**nat14, Probable N-acetyltransferase 14 in Danio rerio**

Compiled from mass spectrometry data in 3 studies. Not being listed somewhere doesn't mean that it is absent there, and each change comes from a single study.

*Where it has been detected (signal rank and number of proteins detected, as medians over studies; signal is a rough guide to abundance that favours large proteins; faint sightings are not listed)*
- brain; #410 of 800 (1 study)
- retina; #830 of 1300 (1 study)
- larval trunk; #2900 of 5700 (1 study)